Title: Faf1 (FAS-associated factor 1), Mus musculus

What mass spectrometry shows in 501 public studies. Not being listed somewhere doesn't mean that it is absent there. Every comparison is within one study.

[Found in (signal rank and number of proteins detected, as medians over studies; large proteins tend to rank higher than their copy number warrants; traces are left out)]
- primary neurons; no. 450 of 9200 (1 study)
- embryo head; no. 810 of 7400 (1 study)
- bone marrow inflammatory monocytes; no. 1100 of 6700 (1 study)
- reticulocytes; no. 620 of 2000 (1 study)
- spermatocytes; no. 1200 of 7000 (1 study)
- somites; no. 1300 of 7500 (1 study)
- B16-F10 cells; no. 1300 of 7400 (1 study)
- anterior presomitic mesoderm; no. 1300 of 7500 (1 study)
- neocortex; no. 1100 of 5100 (1 study)
- thymus; no. 1400 of 7800 (3 studies, 1400 to 2000)
- posterior presomitic mesoderm; no. 1400 of 7400 (1 study)
- tenocytes; no. 1300 of 6200 (1 study)
- MH22a cells; no. 1300 of 6300 (1 study)
- gastruloids; no. 1200 of 5000 (1 study)
- subcutaneous adipose tissue; no. 1400 of 6200 (2 studies, 1200 to 1600)
- pancreatic epithelial cells; no. 1300 of 5400 (1 study)
- visceral adipose tissue; no. 1400 of 6300 (2 studies, 1200 to 1700)
- cortical neurons (Mus musculus with West Nile virus); no. 1300 of 4800 (1 study)
- cardiac outflow tract; no. 1500 of 6200 (1 study)
- MEF cells; no. 1400 of 5100 (1 study)
- mini-oocytes; no. 1500 of 6000 (1 study)
- forearm bone; no. 1600 of 6400 (1 study)
- femur; no. 1500 of 6200 (1 study)
- spermatogonia; no. 1500 of 5900 (2 studies, 1400 to 1600)
- heart left ventricle; no. 1400 of 4600 (4 studies, 1000 to 2200)
- midbrain; no. 1400 of 5100 (1 study)
- spinal cord neural stem cells; no. 1500 of 5400 (1 study)
- NIH-3T3 cells; no. 1400 of 4900 (7 studies, 1000 to 2100)
- embryonic stem cells; no. 1500 of 5000 (25 studies, middle half 1300 to 1600)
- oocytes; no. 1200 of 3600 (5 studies, 450 to 1600)
- CGR8 cells; no. 1600 of 6000 (1 study)
- spinal cord macrophages; no. 1900 of 8400 (1 study)
- blastocyst; no. 1400 of 4400 (3 studies, 1100 to 1600)
- neural stem cells; no. 1600 of 6000 (2 studies, 1600 to 1700)
- embryo; no. 1600 of 5400 (2 studies, 1500 to 1700)
- naive CD4+ T cells; no. 1400 of 4200 (2 studies)
- Hoxb8-FL cells; no. 1100 of 2600 (1 study)
- RAW264.7 cells; no. 1600 of 5300 (3 studies, 1300 to 2300)
- neuroblastoma tumor; no. 2000 of 8200 (2 studies, 1400 to 2500)
- MII oocytes; no. 1600 of 5200 (3 studies, 1300 to 2600)
- Ba/F3 cells; no. 1600 of 4900 (3 studies, 1500 to 2400)
- retinal progenitor cells; no. 1500 of 4700 (1 study)
- mammary tumor cells; no. 1200 of 2700 (1 study)
- pelvis; no. 1800 of 6100 (1 study)
- quadriceps muscle; no. 1600 of 4700 (2 studies, 1000 to 2200)
- muscle-tendon junction; no. 1400 of 3400 (1 study)
- Th2 cells; no. 2000 of 7200 (2 studies, 1900 to 2100)
- head; no. 1800 of 5800 (1 study)
- spleen; no. 1900 of 6600 (11 studies, middle half 1900 to 2600)
- 1-cell embryo; no. 1200 of 2500 (1 study)
- bone marrow-derived macrophages; no. 1900 of 6200 (7 studies, 1700 to 3400)
- pancreatic islets; no. 1900 of 5900 (5 studies, 1700 to 2200)
- leukemia stem cells; no. 1900 of 6100 (2 studies, 1500 to 2300)
- brainstem; no. 1700 of 5000 (2 studies, 1200 to 2200)
- cytotoxic T cells; no. 2000 of 6600 (5 studies, 1800 to 2300)
- activated splenocytes; no. 1700 of 5000 (1 study)
- embryonic fibroblasts; no. 2000 of 6400 (19 studies, middle half 1600 to 2100)
- pluripotent stem cells; no. 2100 of 7000 (1 study)
- morula; no. 1600 of 4300 (2 studies, 1500 to 1800)
- cortical astrocytes; no. 2000 of 6500 (1 study)
- B16 cells; no. 1900 of 5600 (1 study)
- hematopoietic progenitor cells; no. 2000 of 6600 (1 study)
- T cells; no. 2100 of 6800 (2 studies, 1900 to 2200)
- diaphragm; no. 2000 of 6100 (1 study)
- activated B cells; no. 2300 of 7800 (2 studies, 1800 to 2700)
- paw skin; no. 2100 of 6900 (2 studies, 1900 to 2400)
- lymph node T cells; no. 2200 of 7000 (1 study)
- neural retina; no. 2000 of 6200 (2 studies, 1900 to 2200)
- glomeruli; no. 2600 of 9700 (1 study)
- embryonic cerebral cortex; no. 2100 of 6200 (2 studies, 1700 to 2400)
- colon; no. 2300 of 7500 (5 studies, 1500 to 3700)
- 2-cell embryo; no. 1200 of 2200 (1 study)
- nucleus accumbens; no. 1900 of 5400 (1 study)
- blood progenitor cells; no. 2400 of 8300 (1 study)
- bone marrow; no. 2300 of 7600 (2 studies, 1900 to 2700)
- fibroblasts; no. 2100 of 6400 (2 studies, 1800 to 2400)
- right ventricle; no. 1900 of 4800 (4 studies, 1500 to 2200)
- sperm; no. 1800 of 4600 (2 studies, 1600 to 2000)
- full-grown oocytes; no. 1700 of 3800 (2 studies, 1600 to 1700)
- immortalized bone marrow-derived macrophages; no. 1900 of 5100 (3 studies, 1600 to 3400)
- ovary; no. 2200 of 6900 (2 studies, 2100 to 2300)
- pre-B cells; no. 1500 of 3000 (2 studies, 1200 to 1700)
- 8-cell embryo; no. 1700 of 3900 (2 studies, 1400 to 2000)
- MPC3 cells; no. 1400 of 2500 (1 study)
- BMA3.1A7 cells; no. 2000 of 5500 (1 study)
- induced regulatory T cells; no. 1700 of 3800 (1 study)
- pancreas; no. 2300 of 7400 (2 studies, 1700 to 3000)
- C2C12 cells; no. 2100 of 6100 (2 studies, 2100 to 2200)
- peripheral nerve; no. 1500 of 2900 (1 study)
- liver sinusoidal endothelial cells; no. 2200 of 6500 (1 study)
- testis; no. 2100 of 5900 (7 studies, 1300 to 2900)
- left ventricle; no. 1900 of 4900 (4 studies, 1800 to 2100)
- striatum; no. 2400 of 7200 (4 studies, 1700 to 4000)
- abscess interface (Mus musculus with Staphylococcus aureus); no. 1300 of 2200 (1 study)
- bone marrow neutrophils; no. 1700 of 3800 (2 studies, 1600 to 1900)
- podocytes; no. 2400 of 7400 (1 study)
- hematopoietic stem cells; no. 2000 of 5100 (2 studies, 1000 to 3000)
- IMG microglial cells; no. 2500 of 7700 (2 studies, 2200 to 2900)
- Paneth cells; no. 1900 of 4600 (1 study)
- calvaria; no. 1900 of 4600 (1 study)
- MutuDC cells; no. 2300 of 6400 (1 study)
- cancer-associated fibroblasts; no. 2100 of 5500 (1 study)
- gastrocnemius muscle; no. 1800 of 3800 (4 studies, 1500 to 2200)
- Paneth cells (Mus musculus with Salmonella enterica); no. 2000 of 4600 (1 study)
- BV-2 cells; no. 2300 of 6200 (3 studies, 2000 to 2400)
- nucleus pulposus; no. 1900 of 4300 (1 study)
- GT1-7 cells; no. 1800 of 3700 (1 study)
- CD8+ T cells; no. 2400 of 6600 (13 studies, middle half 2200 to 2800)
- late 2-cell embryo; no. 2100 of 5200 (2 studies, 1900 to 2400)
- muscle; no. 1700 of 3500 (2 studies, 1600 to 1900)
- tendon; no. 1800 of 3600 (1 study)
- cortical neurons; no. 2200 of 5800 (6 studies, 1300 to 3200)
- KPK cells; no. 1800 of 3700 (1 study)
- subcutaneous white adipose tissue; no. 2300 of 6100 (3 studies, 1900 to 2700)
- Th17 cells; no. 2300 of 6000 (1 study)
- dorsal root ganglion; no. 2700 of 7900 (3 studies, 2400 to 3100)
- heart; no. 2000 of 4400 (23 studies, middle half 1600 to 2300)
- RAW264.7 cells (Mus musculus with Streptococcus suis); no. 1600 of 2800 (1 study)
- stomach; no. 2700 of 7700 (3 studies, 2600 to 3100)
- B cells; no. 2500 of 6800 (2 studies, 1700 to 3300)
- lung tumor; no. 2200 of 5000 (2 studies, 1600 to 2800)
- inhibitory forebrain neurons; no. 1900 of 3800 (1 study)
- cerebellum; no. 2500 of 6300 (6 studies, 1700 to 4000)
- bone marrow pro/pre-B cells; no. 2000 of 4200 (1 study)
- saliva; no. 1600 of 2700 (1 study)
- Hoxb8-derived macrophages; no. 2200 of 5100 (2 studies, 2000 to 2400)
- J774A.1 cells; no. 2400 of 5900 (1 study)
- hypothalamus; no. 2500 of 6300 (5 studies, 2200 to 3300)
- CLU177 cells; no. 2000 of 4100 (1 study)
- E0771 cells; no. 2400 of 6000 (1 study)
- LLC cells; no. 2300 of 5500 (1 study)
- round spermatids; no. 2500 of 6100 (2 studies, 2300 to 2600)
- gonadal adipose tissue; no. 2500 of 6400 (1 study)
- AML cells; no. 2400 of 5600 (1 study)
- adipose tissue; no. 2500 of 6500 (1 study)
- lung; no. 2500 of 6300 (13 studies, middle half 2200 to 3000)
- lens fiber cells; no. 1500 of 2300 (1 study)
- thalamus; no. 3000 of 8800 (1 study)
- right atrium; no. 2400 of 5500 (2 studies, 2300 to 2400)
- cardiomyocytes; no. 2400 of 5800 (2 studies, 1400 to 3400)
- tail tendon; no. 1500 of 2300 (1 study)
- skeletal muscle; no. 2000 of 3700 (10 studies, middle half 1700 to 2300)
- bone marrow monocytes; no. 2100 of 4100 (1 study)
- colon epithelial cells; no. 2400 of 5800 (4 studies, 1700 to 3000)
- lens; no. 1800 of 3100 (2 studies, 1500 to 2000)
- macrophages; no. 2400 of 5500 (2 studies, 2200 to 2600)
- left atrium; no. 2400 of 5300 (2 studies, 2200 to 2500)
- muscle stem cells; no. 2500 of 5800 (2 studies, 1600 to 3400)
- osteoclasts; no. 1900 of 3400 (1 study)
- iKras PDAC cells; no. 2400 of 5100 (1 study)
- lung neutrophils; no. 2100 of 4200 (1 study)
- late 1-cell embryo; no. 2400 of 5200 (2 studies, 1700 to 3100)
- soleus muscle; no. 2300 of 4900 (4 studies, 1100 to 2400)
- C2C12 myotubes; no. 2400 of 5400 (2 studies, 2400 to 2500)
- lung adenocarcinoma cells; no. 2500 of 5500 (1 study)
- lineage-negative bone marrow cells; no. 2100 of 4000 (1 study)
- spleen B cells; no. 2600 of 5900 (2 studies, 2400 to 2800)
- LM3 cells; no. 2500 of 5800 (1 study)
- small intestine; no. 2600 of 6000 (2 studies, 2400 to 2800)
- pancreatic cancer organoids; no. 2400 of 5100 (1 study)
- muscle satellite cells; no. 1800 of 2700 (1 study)
- immortalized macrophages; no. 2400 of 4900 (1 study)
- T-cell blasts; no. 2200 of 4100 (1 study)
- granulosa cells; no. 1900 of 3200 (1 study)
- KP-1 cells; no. 2000 of 3600 (1 study)
- astrocytes; no. 2700 of 6400 (2 studies)
- Hoxb8 progenitor cells; no. 2300 of 4800 (1 study)
- activated CD4+ T cells; no. 2300 of 4600 (2 studies, 1900 to 2800)
- forebrain; no. 3000 of 7600 (1 study)
- lung fibroblasts; no. 2900 of 7100 (1 study)
- kidney glomerulus; no. 3200 of 8800 (1 study)
- preosteoclasts; no. 2600 of 5600 (1 study)
- sciatic nerve; no. 2800 of 6400 (5 studies, 1200 to 3200)
- CD4+ T cells; no. 2900 of 7100 (7 studies, 1900 to 3900)
- alveolar type 2 cells; no. 2100 of 3700 (1 study)
- reprogrammed hepatocytes; no. 2200 of 3800 (1 study)
- gonadal white adipocytes; no. 3100 of 7600 (1 study)
- distal colon; no. 2800 of 6000 (1 study)
- Hepa 1-6 cells; no. 2800 of 6100 (2 studies, 2800 to 2900)
- liver; no. 2700 of 5600 (56 studies, middle half 2300 to 3100)
- cortical cultures; no. 2300 of 4200 (1 study)
- prefrontal cortex; no. 2800 of 6200 (3 studies, 2700 to 3500)
- Pfa1 cells; no. 2300 of 4100 (1 study)
- brain; no. 2800 of 6000 (28 studies, middle half 2400 to 3300)
- proximal colon; no. 2800 of 5900 (1 study)
- gastric epithelial cells; no. 2400 of 4400 (1 study)
- cortical cultures (Mus musculus with Human alphaherpesvirus 1); no. 2300 of 4100 (1 study)
- hippocampus; no. 3000 of 6500 (13 studies, middle half 2300 to 3600)
- ileum; no. 2900 of 6100 (1 study)
- intestine; no. 3200 of 7600 (3 studies, 2300 to 3600)
- calvarial osteoblasts; no. 2600 of 4800 (1 study)
- mIMCD-3 cells; no. 2600 of 5100 (2 studies, 2100 to 3200)
- kidney medullary cells; no. 2400 of 4200 (1 study)
- brown adipose tissue; no. 2900 of 6000 (5 studies, 1700 to 3700)
- large intestine; no. 3200 of 7300 (1 study)
- thoracic aorta; no. 3300 of 7900 (1 study)
- cultured hippocampal neurons; no. 2500 of 4400 (1 study)
- microglia; no. 3000 of 6300 (7 studies, 2000 to 4000)
- pericytes; no. 2700 of 5000 (1 study)
- bEnd.3 cells; no. 2800 of 5300 (2 studies, 2300 to 3200)
- kidney; no. 2900 of 5900 (17 studies, middle half 2400 to 3200)
- brain endothelial cells; no. 3200 of 7200 (1 study)
- epididymal white adipose tissue; no. 2800 of 5500 (4 studies, 2000 to 3100)
- spinal cord; no. 2200 of 3500 (3 studies, 1300 to 2400)
- intestinal epithelial cells; no. 3200 of 7300 (1 study)
- intestinal organoids; no. 2800 of 5300 (2 studies, 2500 to 3100)
- submandibular gland; no. 2400 of 3900 (1 study)
- peritoneal mast cells; no. 2600 of 4700 (1 study)
- retina; no. 2700 of 4800 (7 studies, 1400 to 2900)
- back skin; no. 2300 of 3600 (1 study)
- Neuro-2a cells; no. 3300 of 7200 (2 studies, 3000 to 3500)
- natural killer cells; no. 2600 of 4600 (2 studies, 2000 to 3200)
- small intestine epithelium; no. 2700 of 4900 (1 study)
- colon epithelium (Mus musculus with Citrobacter rodentium); no. 3100 of 6300 (1 study)
- cultured microglia; no. 3300 of 7000 (1 study)
- aorta; no. 2700 of 4800 (1 study)
- N9 microglia; no. 3100 of 6300 (1 study)
- primary myoblasts; no. 3000 of 6000 (1 study)
- γδT17 cells; no. 3100 of 6100 (1 study)
- sublingual gland; no. 2500 of 3900 (1 study)
- hepatoma cells; no. 3700 of 8600 (1 study)
- small cell lung cancer cells; no. 3000 of 5700 (1 study)
- forebrain excitatory neurons; no. 2800 of 4700 (1 study)
- jejunum; no. 3000 of 5400 (3 studies, 2400 to 3500)
- cerebral cortex; no. 3400 of 6800 (7 studies, 2400 to 4200)
- circle of Willis; no. 2600 of 4000 (1 study)
- naive CD8+ T cells; no. 2800 of 4700 (2 studies, 2600 to 3100)
- spinal cord stem cell cultures; no. 2900 of 4900 (1 study)
- glomerulus; no. 3500 of 7200 (2 studies, 2600 to 4500)
- liver endothelial cells; no. 2700 of 4100 (1 study)
- blood myeloid cells; no. 3200 of 6000 (1 study)
- marginal zone B cells; no. 3000 of 4900 (1 study)
- splenic marginal zone B cells; no. 3000 of 4900 (1 study)
- MIN6 cells; no. 3900 of 8300 (1 study)
- peritoneal macrophages; no. 3500 of 6800 (1 study)
- corpus callosum; no. 3100 of 5100 (2 studies, 2200 to 4000)
- NSC-34 cells; no. 3400 of 6300 (1 study)
- mast cells; no. 3500 of 6600 (1 study)
- kidney tubules; no. 3400 of 6100 (2 studies, 3200 to 3600)
- ML-1 cells; no. 3600 of 7000 (1 study)
- pancreatic cancer cells; no. 3700 of 7100 (1 study)
- hepatocytes; no. 3700 of 7100 (2 studies, 3100 to 4300)
- skin fibroblasts; no. 3300 of 5400 (1 study)
- hippocampal neurons; no. 3900 of 7300 (2 studies, 2900 to 4900)
- dentate gyrus; no. 3300 of 4700 (1 study)
- splenic red pulp macrophages; no. 4000 of 6400 (1 study)

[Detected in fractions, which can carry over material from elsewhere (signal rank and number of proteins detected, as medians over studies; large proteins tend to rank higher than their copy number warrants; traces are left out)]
- heart left ventricle, soluble fraction; no. 1000 of 5500 (1 study)
- bone marrow, cytoplasm; no. 1300 of 7300 (1 study)
- hippocampus, cytosol; no. 1400 of 7800 (1 study)
- stem cells, chromatin; no. 1000 of 4300 (1 study)
- small intestinal epithelial cells, cytosol; no. 1200 of 4900 (1 study)
- bone marrow neutrophils, neutrophil extracellular traps; no. 1300 of 4600 (1 study)
- cerebral cortex, cytosol; no. 1700 of 8200 (1 study)
- embryonic stem cells, chromatin; no. 1900 of 7900 (1 study)
- C2C12 cells, cytoplasm; no. 1900 of 6900 (1 study)
- gonadal white adipocytes, culture medium; no. 2000 of 6900 (1 study)
- bone marrow, membranes; no. 2600 of 8900 (1 study)

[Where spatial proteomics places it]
- cytoplasm (UniProt gives nucleus); liver

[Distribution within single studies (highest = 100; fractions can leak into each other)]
- thymus 100, spleen 62, lung 35
- fractions of neural stem cells: cytosol 100, whole 57, nucleus 23

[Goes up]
- blastocyst vs full-grown oocyte, in blastocysts from C57BL/6J female x PWK/PhJ male mice, cultured in vitro from 8-cell embryos vs full-grown oocytes of C57BL/6J female mice: 2x (n=2)
- ZNG1 mutant vs wild type, both with Beng50, in cultured mouse cells with mutant ZNG1 vs cultured mouse cells with wild-type ZNG1: 1.6x (n=4)
- hepatocyte-specific Atg7 knockout vs control, in cytoplasmic fraction of livers from 3-month-old C57BL/6 mice: 1.7x

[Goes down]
- Eif4a1 knockout vs wild type, in splenic B cells from Cd23-cre mice activated for 24 h on CD40L-expressing feeder cells with IL-4: 1.7x (n=3)
- activated vs naive, in primary B cells from mouse lymph nodes: 1.6x (n=3)
- midostaurin (100 nM, 24 h) vs untreated, in subcellular fractions of mouse Ba/F3 cells expressing FLT3-ITD in the juxtamembrane domain: 1.6x (n=3)
- 4 weeks vs 1 week of age, in brain of C57BL/6J mice: 2x (n=9)
- CD3/CD28 activation for 24 h vs non-stimulated, empty vector, in primary CD4+ T cells from mice transduced with an empty vector: 2.1x (n=4)
- CD3/CD28 activation for 48 h vs non-stimulated, empty vector, in primary CD4+ T cells from mice transduced with an empty vector: 2x (n=4)
- CYLD-deficient vs wild-type, day 3 of reprogramming, in mouse embryonic fibroblasts and early iPSC colonies during reprogramming with Yamanaka factors: 1.9x (n=3)
- CYLD-deficient vs wild-type, day 4 of reprogramming, in mouse embryonic fibroblasts and early iPSC colonies during reprogramming with Yamanaka factors: 1.8x (n=3)
- day 4 neutrophils vs day 0 progenitors, control cells, in neutrophils differentiated from mouse Hoxb8 cells for 4 days vs mouse Hoxb8 cell-derived progenitors, before differentiation: 1.7x (n=3)
- valinomycin vs vehicle, in mouse NIH-3T3 fibroblasts: 1.6x (n=3)
- Pkp2 conditional knockout vs control, in right ventricle of mice: 1.4x (n=5)

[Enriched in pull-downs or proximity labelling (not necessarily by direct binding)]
- anti-EZH2 pull-down vs IgG control, in immunoprecipitates from the cytoplasmic fraction of mouse B16 melanoma cells: quantified only in EZH2 IP (n=3)
- FLAG-Egr1-uORF pull-down vs NIF control pull-down, with 1 h cLTP, in anti-FLAG pull-downs from cultured mouse primary neurons: quantified only in uORF cLTP (n=3)
- R3 peptide pull-down vs A3 control peptide pull-down, in pull-downs with biotinylated peptides from sciatic nerve axoplasm of mice: quantified only in R3 peptide (n=3)
- R4 peptide pull-down vs N4 control peptide pull-down, in pull-downs with biotinylated peptides from sciatic nerve axoplasm of mice: quantified only in R4 peptide (n=3)
- Anxa1-Cre APEX2 pull-down vs Cre-negative control, Lrrk2 G2019S vehicle, in streptavidin pull-downs of APEX2-biotinylated proteins from the substantia nigra pars compacta of adult mice with Anxa1-Cre-targeted dopamine neurons: quantified only in G2019S vehicle (n=3)

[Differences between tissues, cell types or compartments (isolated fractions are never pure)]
- MoVes vs large EVs, in extracellular vesicles from mouse 4T1 breast cancer cells: 1.6x lower (n=3)
- brain capillary fraction vs whole brain lysate, in Mus musculus: quantified only in whole brain (n=4)
- cerebellum vs frontal cortex, in Mus musculus: 1.6x higher (n=8)
- nucleus vs whole cell input, in mouse neural stem cells: 2.5x lower (n=4)
- nucleus vs cytosol, in mouse neural stem cells: 4.3x lower (n=4)
- TIS vs parental cell lysate, in Mus musculus T-cell blasts: 2x lower (n=3)
- exosomes vs parental cell lysate, in Mus musculus T-cell blasts: 5.1x lower (n=3)
- TIS vs parental cell lysate, in Mus musculus T-cell blasts: 2.9x lower (n=3)

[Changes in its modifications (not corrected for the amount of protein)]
- S269 phosphorylation (P54731): JAK2 V617F vs wild-type JAK2, both untreated, in mouse Ba/F3 pro-B cells expressing JAK2: 6.5x lower (n=4)
- S269 phosphorylation (P54731): EPO vs untreated, wild-type JAK2, in mouse Ba/F3 pro-B cells expressing JAK2: 2.9x lower (n=4)
- S319 phosphorylation (P54731): Fgfr2 lacking exon 18 fused to Bicc1 vs full-length Fgfr2 fused to Bicc1, in mouse NMuMG mammary epithelial cells stably expressing the indicated construct: 1.6x lower (n=3)
- S581 phosphorylation (P54731): Ybx1 shRNA knockdown vs non-targeting shRNA, in mouse Ba/F3 pro-B cells expressing JAK2 V617F: 1.6x lower (n=4)
- S581 phosphorylation (P54731): quizartinib (24 h) vs untreated, in mouse Ba/F3 cells expressing FLT3-ITD with the insertion in the juxtamembrane domain: 1.6x lower (n=4)
- S581 phosphorylation (P54731): 72 h of epiblast-like cell induction vs untreated, in mouse embryonic stem cells (E14TG2a) differentiated towards epiblast-like cells: 4.2x higher (n=4)
- S581 phosphorylation (P54731): long-acting glucagon analogue vs vehicle, chow diet, in liver of mice: 1.6x higher (n=4)
- T579 phosphorylation (P54731): 450 mOsm/l medium vs 350 mOsm/l control, both at 37 °C, in quiescent primary lung fibroblasts from mice, grown to confluence in culture: 1.3x lower (n=2)
- T579 phosphorylation (P54731): 32 °C vs 37 °C, both in 350 mOsm/l medium, in quiescent primary lung fibroblasts from mice, grown to confluence in culture: 2.5x lower (n=2)